**FARS2 – Phenylalanyl-tRNA synthetase in Gallus gallus**

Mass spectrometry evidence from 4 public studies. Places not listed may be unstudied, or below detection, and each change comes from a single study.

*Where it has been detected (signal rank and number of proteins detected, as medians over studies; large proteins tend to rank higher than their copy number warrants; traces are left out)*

  chondrogenic micromass culture — #2800 of 5900 (1 study)
  DT40 cells — #2600 of 5100 (2 studies, 2400 to 2900)

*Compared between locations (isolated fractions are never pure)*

  migrasomes (trypsin) vs cell body, in Gallus gallus embryo cells: 2.4-fold higher (n=2)